Title: WDR4 (tRNA (guanine-N(7)-)-methyltransferase non-catalytic subunit WDR4), Gallus gallus

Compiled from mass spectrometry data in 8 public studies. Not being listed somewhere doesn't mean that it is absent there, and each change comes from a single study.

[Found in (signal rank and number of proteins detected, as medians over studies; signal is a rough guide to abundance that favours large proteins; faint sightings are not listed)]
DT40 cells [rank 1200 of 5100 (2 studies)]
midbrain [rank 2500 of 5800 (1 study)]
chondrogenic micromass culture [rank 2700 of 5900 (1 study)]
bursa of Fabricius (Gallus gallus with Reticuloendotheliosis virus) [rank 2700 of 5600 (1 study)]
brain [rank 3500 of 6300 (1 study)]
liver [rank 3700 of 5300 (1 study)]

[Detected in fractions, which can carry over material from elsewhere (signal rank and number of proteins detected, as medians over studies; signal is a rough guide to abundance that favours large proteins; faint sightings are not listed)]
DT40 cells, chromatin [rank 1200 of 5700 (1 study)]

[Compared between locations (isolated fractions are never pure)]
migrasomes (collagen) vs cell body [Gallus gallus embryo cells]: 1.8-fold lower (n=3)
migrasomes (trypsin) vs cell body [Gallus gallus embryo cells]: 1.8-fold lower (n=2)